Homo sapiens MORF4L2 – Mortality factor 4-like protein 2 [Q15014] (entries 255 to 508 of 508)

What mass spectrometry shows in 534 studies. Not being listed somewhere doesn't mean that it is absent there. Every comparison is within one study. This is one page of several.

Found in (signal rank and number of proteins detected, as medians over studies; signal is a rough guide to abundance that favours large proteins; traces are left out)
- ovarian tumor; rank 4200 of 8100 (2 studies, 4100 to 4400)
- midbrain organoids; rank 3700 of 6300 (1 study)
- A549-ACE2 cells (Homo sapiens with Severe acute respiratory syndrome-related coronavirus); rank 3500 of 5700 (1 study)
- VCaP cells; rank 3700 of 6300 (2 studies, 3400 to 4000)
- HCCLM3 cells; rank 3600 of 5800 (1 study)
- colon cancer cells; rank 3700 of 6100 (1 study)
- fibroblasts (Homo sapiens with human cytomegalovirus); rank 3900 of 6600 (1 study)
- T47D cells; rank 3800 of 6400 (2 studies, 3100 to 4500)
- N/TERT-1 keratinocytes; rank 4000 of 6900 (1 study)
- gastric cancer cell lines; rank 4200 of 7500 (1 study)
- hTERT RPE-1 cells; rank 4100 of 7100 (3 studies, 2400 to 4800)
- cultured cancer cells; rank 4400 of 8300 (1 study)
- BT-549 cells; rank 4100 of 7200 (2 studies, 4000 to 4200)
- ovarian clear cell carcinoma cells; rank 3800 of 6100 (1 study)
- BT-20 cells; rank 4400 of 8100 (1 study)
- A549-ACE2 cells; rank 3600 of 5700 (3 studies, 2300 to 3700)
- HFF-1 cells (Homo sapiens with Human betaherpesvirus 5); rank 3400 of 5100 (1 study)
- SK-MEL-28 cells; rank 5100 of 11000 (1 study)
- EOL-1 cells; rank 3700 of 5900 (1 study)
- RCC4 cells; rank 3900 of 6300 (1 study)
- TT cells; rank 4400 of 8100 (1 study)
- KG-1a cells; rank 3800 of 6000 (1 study)
- iPSC-derived neuronal cells; rank 4300 of 7600 (1 study)
- pancreatic cancer cells; rank 4100 of 7000 (2 studies, 2900 to 5300)
- MEG-01 cells; rank 4200 of 7300 (2 studies)
- LP-1 cells; rank 4400 of 8100 (1 study)
- KG-1 cells; rank 3800 of 6000 (1 study)
- OCI-AML5 cells; rank 3800 of 5900 (1 study)
- IMR-90 cells; rank 4300 of 7500 (1 study)
- colorectal cancer organoids; rank 3900 of 6200 (1 study)
- DU145 cells; rank 3900 of 6000 (1 study)
- fibroblasts (Homo sapiens with Murine respirovirus); rank 4300 of 7300 (1 study)
- PNT1A cells; rank 3600 of 5300 (1 study)
- K029A cells; rank 4100 of 6600 (1 study)
- HFFF-TERT fibroblasts (Homo sapiens with Human betaherpesvirus 5); rank 4400 of 7800 (1 study)
- Ramos cells; rank 3800 of 5500 (2 studies, 2900 to 4600)
- MDA-MB-231-LM2 cells; rank 3800 of 5600 (1 study)
- Ewing sarcoma xenograft tumors (Homo sapiens with Mus musculus); rank 3800 of 5600 (1 study)
- ML-2 cells; rank 3900 of 5800 (1 study)
- HUVEC-CS cells; rank 4000 of 5900 (1 study)
- RPMI-8226 cells; rank 4100 of 6200 (2 studies, 3200 to 5000)
- THP-1 macrophages; rank 3900 of 5600 (3 studies, 3700 to 4500)
- A-498 cells; rank 4500 of 7400 (1 study)
- D283 Med cells; rank 5100 of 9600 (1 study)
- pancreas; rank 4100 of 6200 (1 study)
- iPSC-derived astrocytes; rank 4400 of 6900 (2 studies, 4000 to 4700)
- OV231 cells; rank 4500 of 7200 (1 study)
- liver sinusoidal endothelial cells; rank 4400 of 6800 (1 study)
- SET-2 cells; rank 4100 of 5900 (1 study)
- BJ-5ta cells; rank 4300 of 6400 (1 study)
- DAOY cells; rank 4500 of 7000 (1 study)
- 1321N1 cells; rank 5600 of 11000 (1 study)
- HFFF2 cells (Homo sapiens with Human betaherpesvirus 5); rank 4400 of 6800 (1 study)
- ARPE-19 cells; rank 4900 of 8300 (1 study)
- Hep3B2.1-7 cells; rank 4400 of 6600 (1 study)
- patient-derived tumoroids; rank 4500 of 6600 (1 study)
- skin tumor; rank 4500 of 6500 (1 study)
- breast tumor; rank 4600 of 6700 (1 study)
- OV81.2 cells; rank 4700 of 7200 (1 study)
- brain endothelial cells; rank 5300 of 8500 (1 study)
- urothelial cells; rank 5100 of 7500 (1 study)
- renal proximal tubular epithelial cells (Homo sapiens with BK polyomavirus); rank 5200 of 7500 (1 study)
- aortic endothelial cells; rank 5500 of 8600 (1 study)
- pancreatic tumor; rank 5200 of 7600 (1 study)
- lung; rank 6000 of 9800 (2 studies, 4400 to 7500)
- NCI-H660 cells; rank 6000 of 9500 (1 study)
- blood outgrowth endothelial cells; rank 5600 of 8300 (1 study)
- kidney endothelial cells; rank 5700 of 8500 (1 study)
- lung endothelial cells; rank 5900 of 8500 (1 study)

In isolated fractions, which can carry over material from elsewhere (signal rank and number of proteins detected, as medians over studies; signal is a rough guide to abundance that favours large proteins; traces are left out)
- MDA-MB-231 cells, perchloric acid-soluble fraction; rank 150 of 540 (1 study)
- BLaER1 cells, chromatin; rank 560 of 4800 (1 study)
- K562 cells, lysosomes; rank 590 of 3700 (1 study)
- HL-60 cells, nucleus; rank 450 of 1900 (1 study)
- JEG-3 cells, extracellular vesicles; rank 450 of 1600 (1 study)
- fibroblasts, nucleus; rank 1400 of 6600 (1 study)
- fibroblasts, nucleus (Homo sapiens with Murine respirovirus); rank 1500 of 6600 (1 study)
- naive pluripotent stem cells, chromatin; rank 1700 of 5600 (1 study)

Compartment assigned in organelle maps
- nucleus; U2OS cells, NCI-H1975 cells, NCI-H2009 cells, NCI-H727 cells, Flp-In 293 cells, HEK293 cells, SGBS preadipocytes, iNeurons
- high-density nucleosol, including ribosome; HCC827 cells, MCF7 cells, NCI-H322 cells

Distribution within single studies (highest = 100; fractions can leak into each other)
- MCF7 cells 100, HCC1419 cells 70, T47D cells 63, HCC1143 cells 62, down to SUM149PT cells 50
- induced pluripotent stem cells 100, embryoid bodies 74, foreskin fibroblasts 50
- embryonic stem cells 100, embryoid bodies 51, foreskin fibroblasts 40
- U-937 cells 100, SIG-M5 cells 68, OCI-AML2 cells 64, PL-21 cells 63, down to HEL92.1.7 cells 26
- SK-MEL-3 cells 100, G-361 cells 77, SK-MEL-1 cells 73, A375 cells 60, down to SH-4 cells 43
- HPB-ALL cells 100, CCRF-HSB-2 cells 56, Jurkat cells 37, A3 cells 33, down to TALL-104 cells 14
- KYSE-270 cells 100, SU.86.86 cells 71, COR-L24 cells 61, TT cells 42
- HEK293T cells 100, Jurkat cells 60, CAL-33 cells 60, SK-N-AS cells 43
- HuH-6 cells 100, PH5CH hepatocytes 40, SNU-182 cells 33, HLF cells 32, down to Hep3B cells 12
- NCI-H2030 cells 100, NCI-H1975 cells 88, LPS141 cells 77, SK-MEL-147 cells 66, down to K562 cells 23
- AsPC-1 cells 100, HPAC cells 65, PANC-1 cells 41, MIA PaCa-2 cells 31, down to SW1990 cells 22
- Huh-6 cells 100, PH5CH-LTm cells 48, PH5CM-LTb1 cells 48, PH5CH cells 39, down to Hep3B cells 12
- GIN8 cells 100, GIN28 cells 74, GIN31 cells 55, astrocytes 27
- NIH:OVCAR-3 cells 100, JHOC-5 cells 39, ES-2 cells 37, OVSAHO cells 30, down to KURAMOCHI cells 11
- fractions of neural stem cells: nucleus 100, whole 46, cytosol 38

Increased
- thalidomide-degrader-resistant vs parental [human A1847 ovarian cancer cells]: 3× (n=4)
- 6-thioguanine vs untreated, in parental cells [human A375 melanoma cells]: 2.2× (n=3, technical repeats)
- BRAF-inhibitor-resistant A375R vs parental A375, both DMSO-treated [BRAF-inhibitor-resistant human A375R melanoma cells selected with PLX4032 vs human A375 melanoma cells]: 1.5× (n=4)
- NS1 G184R vs NS1 G184 virus (F103/M106 background) [human A549 cells]: 3.6× (n=6)
- NS1 G184R vs NS1 G184 virus (dsRNA-binding mutant, F103/M106 background) [human A549 cells]: 6.6× (n=6)
- EBV infection (2 days) vs uninfected [primary B cells isolated from human peripheral blood and cultured]: 1.5× (n=3)
- covalent PIN1 inhibitor CL41 vs DMSO [cultured human cells]: 1.6× (n=2)
- 5 µM FRB44 vs untreated [patient-derived GNS166 glioma stem cells cultured as adherent neural stem cell cultures]: 1.8× (n=4)
- MG132 vs untreated, in wild type [cytosolic fraction of human HEK293 cells]: 1.9× (n=3)
- MG132 vs untreated, in Tim8b knockout [cytosolic fraction of human HEK293 cells]: 1.6× (n=3)
- MG132 vs untreated, in wild type [mitochondria isolated from human HEK293 cells]: 2.2× (n=3)
- MG132 vs untreated, in wild type [human HEK293 cells]: 1.6× (n=3)
- MG132 vs untreated, in Tim8b knockout [human HEK293 cells]: 1.5× (n=3)
- MLN4924 (2 µM, 6 h) vs DMSO [human HEK293T cells]: 3.2× (n=3)
- MLN4924 (2 µM, 24 h) vs DMSO [human HEK293T cells]: 3.6× (n=3)
- MG132 (20 µM, 4 h) vs untreated [human HEK293 Flp-In T-REx cells expressing PSMA4-miniTurbo]: 1.5× (n=4)
- miR-34a vs negative control siRNA [human HEK293T cells]: 1.3× (n=5)
- MG132 vs DMSO in complete medium [human HEK293T cells]: 3.5× (n=4)
- MLN4924 vs DMSO in complete medium [human HEK293T cells]: 3.9× (n=4)
- MG132 vs DMSO in cysteine-free medium [human HEK293T cells]: 5.1× (n=4)
- MLN4924 vs DMSO in cysteine-free medium [human HEK293T cells]: 2.9× (n=4)
- vaccinia virus 4 h vs 18 h mock [human HFFF-TERT fibroblasts]: 1.5× (n=3)
- MG132 (from 2 h after infection) vs no MG132, in vaccinia virus infection at 12 h [human HFFF-TERT fibroblasts]: 3.4× (n=3)
- elesclomol with CuCl2 vs vehicle (DMSO) [human HT-1080 fibrosarcoma cells]: 1.8× (n=3)
- 8 uM Bortezomib (4 h) vs untreated, proliferative cells [human IMR90 lung fibroblasts]: 2.6× (n=4)
- 8 uM Bortezomib (4 h) vs untreated, senescent cells [human IMR90 lung fibroblasts]: 3× (n=4)
- FAM134A/B/C triple knockout vs wild type [day-12 induced neurons derived from human H9 embryonic stem cells]: 1.3× (n=3)
- FAM134A/B/C, TEX264 and CCPG1 quintuple knockout vs wild type [day-12 induced neurons derived from human H9 embryonic stem cells]: 1.5× (n=3)
- iPSC 201B7 vs parental dermal fibroblasts [human induced pluripotent stem cells 201B7 vs human dermal fibroblasts HDF1388 in culture]: 12× (n=3)
- day 1 vs day 0 of doxycycline-induced NGN3 differentiation [human NGN3-inducible iPSC-derived neurons (NGN3m line) differentiated in culture]: 1.8× (n=3)
- day 4 of differentiation vs day 0 iPSCs [human Ff-I01 iPSCs differentiated into hepatocyte-like cells in 2D culture]: 1.7× (n=2)
- 10-fold excess cysteine vs complete medium (24 h) [human K562 cells]: 1.6× (n=4)
- large cell neuroendocrine carcinoma vs adenocarcinoma [early-stage non-small cell lung cancer tumours]: 1.6× (n=10)
- stimulation (anti-CD3/CD28, IL-12, IL-18, 18 h) vs IL-2 only [IL-2 expanded human MAIT cells isolated from blood and cultured]: 2.6× (n=4)
- FGF2 (24 h) vs control [human MCF-7 breast cancer cells]: 1.8× (n=3)
- long-term estrogen-deprived (LTED) vs parental, both serum-starved and unstimulated [human MCF7 breast cancer cells]: 1.6× (n=3)
- MDA-MB-231 triple-negative breast cancer cells vs non-tumorigenic MCF-10A cells [human MDA-MB-231 breast cancer cells vs human MCF-10A breast epithelial cells]: 2× (n=9)
- CPYPP (10 µM, 24 h) vs untreated [human MDA-MB-435 cells]: 1.7× (n=2)
- IGF1 supplementation vs none, day 3 of differentiation [primary human myotubes differentiated in culture from skeletal muscle myoblasts in serum-free medium]: 1.7× (n=4)
- IGF1 supplementation vs none, day 9 of differentiation [primary human myotubes differentiated in culture from skeletal muscle myoblasts in serum-free medium]: 1.8× (n=4)
- day 10 vs day 1 of differentiation, without IGF1 [primary human myotubes differentiated in culture from skeletal muscle myoblasts in serum-free medium]: 2.3× (n=4)
- day 10 vs day 1 of differentiation, with IGF1 [primary human myotubes differentiated in culture from skeletal muscle myoblasts in serum-free medium]: 4.4× (n=4)
- 3 nM carfilzomib (16 h) vs DMSO [human OPM2 multiple myeloma cells]: 1.4× (n=3)
- CHI3L1 overexpression vs empty vector [patient-derived glioblastoma cell lines grown as neurospheres]: quantified only in CHI3L1 overexpression (n=5)
- 12 h after enzymatic dissociation vs undissociated monolayer [human induced pluripotent stem cell-derived retinal pigment epithelium monolayers]: 1.6× (n=3)
- 48 h after enzymatic dissociation vs undissociated monolayer [human induced pluripotent stem cell-derived retinal pigment epithelium monolayers]: 1.5× (n=3)
- 10 µM TBBPA vs DMSO (8 days) [in vitro differentiated human SGBS adipocytes]: 1.6× (n=4)
- DON plus prostratin vs untreated [human U1 promonocytic cells latently infected with HIV-1]: 1.3× (n=3)
- temozolomide for 21 days vs untreated [human U251 glioblastoma cells under continuous temozolomide treatment]: 1.5× (n=5)
- fibroid vs myometrium [uterine fibroid tissue from women undergoing surgery vs uterine myometrium tissue from women undergoing surgery for uterine fibroids]: 1.6× (n=39)
- 1 nM R1881 for 14 h vs DMSO [human VCaP prostate cancer cells after 2 days in hormone-deprived medium]: 1.7× (n=3)

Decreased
- 6 Gy irradiation (48 h) vs untreated, in PBRM1 knockout cells [human 1BR3-hTERT immortalized fibroblasts]: 1.8× (n=2)
- PeS-9 (4 µM, 48 h) vs DMSO vehicle [human 22Rv1 prostate cancer cells]: 2.2× (n=3)
- PR8 virus with NS1 F103/M106 infection vs mock [human A549 cells]: 2.3× (n=6)
- RTCB knockout vs non-targeting control, both pre-treated with interferon alpha [human A549 lung adenocarcinoma cells pre-treated with interferon alpha]: 1.9× (n=4)
- A. baumannii outer membrane vesicles (100 μg/ml, 3 h) vs PBS [human A549 lung epithelial cells]: 1.8× (n=5)
- PRDX6 knockdown vs control siRNA [human A549 lung carcinoma cells]: quantified only in Control (n=3)
- SARS-CoV-2 infection (6 h) vs mock [human A549-ACE2 cells]: 1.7× (n=4)
- SARS-CoV-2 infection (24 h) vs mock [human A549-ACE2 cells]: 1.7× (n=4)
- SARS-CoV-2 infection (24 h) vs uninfected [human A549-ACE2 cells]: 1.8× (n=2)
- 24 h after induction vs uninduced, both DMSO vehicle [chromatin fraction of human BLaER1 cells]: 1.8× (n=3)
- novel reassortant OROV infection vs mock [brain organoids derived from human induced pluripotent stem cells]: 2.1× (n=3)
- SARS-CoV-2 infection (24 h) vs mock [human Calu-3 cells]: 1.8× (n=3)
- embryoid bodies vs iPSCs [embryoid bodies differentiated from human hi12 iPSCs vs human hi12 induced pluripotent stem cells]: 1.3× (n=3)
- embryoid body differentiation vs undifferentiated stem cells [embryoid bodies differentiated from human HS980 embryonic stem cells vs human HS980 embryonic stem cells]: 2× (n=3)
- BI03058451 (1 µM, 24 h) vs DMSO [human HEK293 cells]: 2.6× (n=3)
- cycloheximide (100 µg/ml, 24 h) vs DMSO [human HEK293 cells]: 2.4× (n=3)
- CC-885 (1 µM, 24 h) vs DMSO [human HEK293 cells]: 2.2× (n=3)
- DMAC1 knockout vs wild type [human HEK293T cells]: 1.9× (n=3)
- NDUFA8 knockout vs wild type [human HEK293T cells]: 1.9× (n=3)
- NDUFB3 knockout vs wild type [human HEK293T cells]: 1.6× (n=3)
- cysteine-free medium vs complete medium (24 h) [human HEK293T cells]: 1.6× (n=4)
- 14 days on 2D polystyrene vs day 0 [CD34-positive hematopoietic stem cells from mobilized peripheral blood of healthy donors, expanded in vitro]: 1.7× (n=4)
- 14 days on 3D PDMS scaffolds vs day 0 [CD34-positive hematopoietic stem cells from mobilized peripheral blood of healthy donors, expanded in vitro]: 2.4× (n=4)
- MVA infection (12 h) vs mock-infected [human HFFF-TERT telomerase-immortalised foreskin fibroblasts]: 2× (n=2)
- MVA infection (18 h) vs mock-infected [human HFFF-TERT telomerase-immortalised foreskin fibroblasts]: 2× (n=2)
- MVA infection with cytosine arabinoside (18 h) vs mock-infected [human HFFF-TERT telomerase-immortalised foreskin fibroblasts]: 1.6× (n=2)
- MERS-CoV infection (24 h) vs mock [human Huh7 hepatoma cells]: 1.3× (n=3)
- Zika virus infection vs mock, in empty-vector control cells [human Huh7.5 hepatoma cells transduced with lentivirus]: quantified only in control mock (n=4)
- replicative senescent vs proliferative, both ATP-supplemented [NP-40-soluble fraction of human IMR90 lung fibroblasts]: 1.7× (n=4)
- Inflachromene (5 days) vs untreated [proliferative early-passage human IMR90 lung fibroblasts]: 1.6× (n=3)
- serum starvation (0.01% FBS, 1 day) vs complete medium [proliferative early-passage human IMR90 lung fibroblasts]: 2× (n=3)
- Ngn2-induced neurons (18 days) vs hiPSCs [human hiPSC-derived Ngn2-induced neurons vs human hiPSCs]: 4.1× (n=2)
- day 2 vs day 0 of neuronal differentiation [H9 human embryonic stem cells differentiating into induced neurons by NGN2 induction]: 1.8× (n=2)
- day 4 vs day 0 of neuronal differentiation [H9 human embryonic stem cells differentiating into induced neurons by NGN2 induction]: 2× (n=2)
- day 6 vs day 0 of neuronal differentiation [H9 human embryonic stem cells differentiating into induced neurons by NGN2 induction]: 1.8× (n=2)
- day 8 vs day 0 of neuronal differentiation [H9 human embryonic stem cells differentiating into induced neurons by NGN2 induction]: 2.4× (n=2); this study has 2 more such comparisons
- day 7 of neuronal induction vs undifferentiated iPSCs [human iPSC-derived cells carrying doxycycline-inducible NGN2, cultured feeder-free]: 3.2× (n=3)
- day 14 of neuronal induction vs undifferentiated iPSCs [human iPSC-derived cells carrying doxycycline-inducible NGN2, cultured feeder-free]: 3.4× (n=3)
- day 60 vs day 5 of maturation, wild type [human iPSC-derived cardiomyocytes]: 2.8× (n=3)
- day 60 vs day 5 of maturation, cTnC D65A mutant [human iPSC-derived cardiomyocytes]: 3.8× (n=3)
- day 3 of neuronal differentiation vs undifferentiated iPSCs [human KOLF2.1J iPSCs differentiated into neurons in culture]: 2× (n=5)
- day 7 of neuronal differentiation vs undifferentiated iPSCs [human KOLF2.1J iPSCs differentiated into neurons in culture]: 3× (n=5)
- day 10 of neuronal differentiation vs undifferentiated iPSCs [human KOLF2.1J iPSCs differentiated into neurons in culture]: 4.8× (n=5)
- day 14 of neuronal differentiation vs undifferentiated iPSCs [human KOLF2.1J iPSCs differentiated into neurons in culture]: 2.1× (n=5)
- day 21 of neuronal differentiation vs undifferentiated iPSCs [human KOLF2.1J iPSCs differentiated into neurons in culture]: 5.4× (n=5)
- HSV-1 (MOI 0.1, 5 days) vs mock infection [human iPSC-derived (KOLF2.1J) neurons differentiated for 21 days]: 1.7× (n=3)
- HSV-1 (MOI 1, 5 days) vs mock infection [human iPSC-derived (KOLF2.1J) neurons differentiated for 21 days]: 2× (n=3)
- ATP6V1E1 knockdown vs non-targeting control [lysosomes isolated by Lyso-IP from human K562 CRISPRi cells (total lysosomal extract)]: 1.6× (n=3)
- differentiation day 4 (96 h) vs proliferating myoblasts (day -1) [immortalized human KM155C25 skeletal muscle satellite cells]: 1.4× (n=3)
- compound T (48 h) vs DMSO [human LNCaP cells]: 3.7× (n=3)
- CD44 siRNA knockdown vs control [human MDA-MB-231 breast cancer cells]: 1.4× (n=3)
- palbociclib (7 days) vs DMSO, in serum-containing medium [human MDA-MB-231 breast cancer cells]: 2.9× (n=2)
- palbociclib (7 days) vs DMSO, serum-free medium for the last 24 h [human MDA-MB-231 breast cancer cells]: 2.6× (n=3)
- radioresistant vs parental (radiosensitive) [human MDA-MB-231 triple-negative breast cancer cells]: 1.8× (n=3)
- doxycycline-induced EWSR1-FLI1 knockdown vs untreated [human MHH-ES-1 Ewing sarcoma cells with doxycycline-inducible EWSR1-FLI1 shRNA]: 1.8× (n=3)
- E14 (1 µM, 18 h) vs DMSO [human MM.1S multiple myeloma cells]: 1.7× (n=4)
- PMA (96 h) vs untreated [human MO3.13 oligodendroglial cell line]: 1.5× (n=3)
- IFN-γ (24 h) vs no IFN-γ, both with PTP4A1 siRNA [human NCI-H1944 lung adenocarcinoma cells]: 1.4× (n=3)
- compound T (48 h) vs DMSO [human NCI-H660 cells]: 1.5× (n=3)
- RMC-7977 (168 h) vs DMSO [human PANC-1 pancreatic cancer cells]: 1.6× (n=3)
- compound T (48 h) vs DMSO [human PC3 cells]: 1.9× (n=3)
- diclofenac (6 h) vs untreated [primary human hepatocytes in culture]: 2.1× (n=3)
- interleukin-6 plus diclofenac vs interleukin-6 alone (6 h) [primary human hepatocytes in culture]: 3.6× (n=3)
- enlarged cells vs contact-inhibited cells, both in palbociclib for 6 days [human RPE1 cells arrested in G1 with palbociclib]: 1.7× (n=3)
- differentiation for 10 days vs undifferentiated, wild type [human SH-SY5Y neuroblastoma cells]: 1.7× (n=3)
- MZ1-resistant vs parental [human SUM159 breast cancer cells]: 2× (n=4)
- SW620 vs SW480 cells [human SW620 colorectal adenocarcinoma cells vs human SW480 colorectal adenocarcinoma cells]: 1.4× (n=3)
- GPX1 shRNA knockdown vs non-targeting control shRNA [human T-5H-FC#1 myxoid liposarcoma model cells transduced with lentiviral shRNA, grown as adherent monolayer cultures]: 1.6× (n=3)
- Semliki Forest virus infection vs mock [human THP-1 cells]: 2× (n=4)
- MVA infection (4 h) vs mock-infected (4 h) [PMA-differentiated human THP-1 macrophages]: 1.6× (n=2)
- MVA infection (12 h) vs mock-infected (12 h) [PMA-differentiated human THP-1 macrophages]: 1.5× (n=2)
- MVA infection with cytosine arabinoside (12 h) vs mock-infected (12 h) [PMA-differentiated human THP-1 macrophages]: 1.3× (n=2)
- heat-inactivated MVA (12 h) vs mock-infected (12 h) [PMA-differentiated human THP-1 macrophages]: 1.4× (n=2)
- 2% DMSO vs N2B27 medium without DMSO [human naive pluripotent stem cells differentiated in 2D culture toward trophectoderm]: 2.1×
- aging vs control [human WI-38 fibroblast cells]: 1.8×

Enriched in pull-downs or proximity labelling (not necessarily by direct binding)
- StcE E447D pull-down vs unenriched lysate [StcE E447D mucin pull-downs from human Capan-2 pancreatic cancer cell lysate vs human Capan-2 pancreatic cancer cell lysate]: 28× (n=3)
- PHB2-BirA*-Flag pull-down vs BirA*-Flag alone [streptavidin pull-downs from human cultured cells expressing BirA*-Flag fusions]: 3.2× (n=3)
- anti-IGF2BP3 pull-down vs control IgG, tunicamycin [anti-IGF2BP3 or control IgG immunoprecipitates from human HCT116 cells]: 17× (n=3)
- EdU-biotin nascent DNA pull-down vs no biotin-azide control [nascent DNA iPOND pull-downs from human HCT116 cells]: quantified only in untreated (n=3)
- GATAD1 S102P pull-down vs non-induced control [anti-FLAG pull-downs from human Flp-In T-REx HEK-293 cells expressing BirA-FLAG-GATAD1]: 2.4× (n=3)
- FLAG-Nup50 (aa 1-120) pull-down vs empty vector [anti-FLAG pull-downs from human HEK293T cells]: 4.5× (n=3)
- nucleosome pull-down vs empty beads [streptavidin-bead pull-downs from human HEK293T cell lysate]: 20× (n=3)
- chromatosome (unmodified H1.2) pull-down vs empty beads [streptavidin-bead pull-downs from human HEK293T cell lysate]: 14× (n=3)
- VPS72 antibody IP vs GFP antibody IP [native mononucleosome chromatin immunoprecipitates from human HEK293T cells]: quantified only in VPS72 IP (n=2)
- poly(I:C) vs poly(C) [nucleic acid affinity pull-downs from lysates of human THP-1 cells]: quantified only in poly(I:C) (n=4)

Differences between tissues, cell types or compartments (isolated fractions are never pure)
- nucleus vs cytosol, resting cells [Homo sapiens CD4+ T cells]: 4.5× higher (n=3)
- fibroblasts vs iPSCs [Homo sapiens]: 2× lower (n=3)
- foreskin fibroblasts vs H9 embryonic stem cells [Homo sapiens]: 1.7× lower (n=3)
- foreskin fibroblasts vs HS980 embryonic stem cells [Homo sapiens]: 2.5× lower (n=3)
- immortalized HCMEC/D3 cells vs primary HBMVEC [Homo sapiens]: 1.6× higher (n=3)
- nuclear fraction vs cytoplasmic fraction [Homo sapiens HEK293F cells]: 2.2× higher (n=4)
- HepG2 cells vs PH5CH hepatocytes [Homo sapiens]: 1.6× lower (n=3)
- hiPS cells vs HEK293 cells, both carrying inducible KRAB-dCas9 [Homo sapiens]: 3.4× lower (n=3)
- KURAMOCHI vs OVSAHO cells [Homo sapiens]: 2.8× lower (n=6)
- KURAMOCHI vs NIHOVCAR3 cells [Homo sapiens]: 8.8× lower (n=6)
- nucleus vs whole cell input [human neural stem cells]: 2.1× higher (n=4)
- nucleus vs cytosol [human neural stem cells]: 2.6× higher (n=4)
- hSYN1::dTomato+ neurons vs SOX2::EGFP+ progenitors at day 40 [Homo sapiens]: 1.4× higher (n=3)
- PC3 vs 22RV1 cells, both vehicle controls in full medium [Homo sapiens]: 2.7× lower (n=2)
- RKO cells vs iPSCs [Homo sapiens]: 1.3× lower (n=3)

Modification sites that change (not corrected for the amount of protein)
- K49 ubiquitination (diGly remnant on lysine) (Q15014): CCNF knockout vs wild type [human SH-SY5Y cells]: 1.5× higher (n=4)
- S71 phosphorylation (Q15014): 10% serum (10 min) vs untreated [human HaCaT cells]: 2.8× lower (n=4)
- S71 phosphorylation (Q15014): cisplatin for 24 h vs untreated, V5-CT45 cells [human OVCAR5 ovarian cancer cells]: 2.6× lower (n=4)
- S71 phosphorylation (Q15014): USP7 inhibitor (2 h) vs untreated [human retinal pigment epithelial cells]: 1.7× higher (n=3)
- S71 phosphorylation (Q15014): USP7 inhibitor (4 h) vs untreated [human retinal pigment epithelial cells]: 2.5× higher (n=2)
- S71 phosphorylation (Q15014): okadaic acid vs untreated [human retinal pigment epithelial cells]: 1.7× higher (n=3)
- S71 phosphorylation (Q15014): DYRK1B-SFB overexpression (doxycycline, 36 h) vs DYRK1B control line [human RPE1 epithelial cells]: 2× higher (n=2)
- S71 phosphorylation (Q15014): DYRK1A(WT)-SFB overexpression vs parental [human RPE-1 retinal pigment epithelial cells]: 1.5× lower (n=4)
- S71 phosphorylation (Q15014): kinase-dead DYRK1A(K188R)-SFB vs wild-type DYRK1A-SFB overexpression [human RPE-1 retinal pigment epithelial cells]: 1.3× higher (n=4)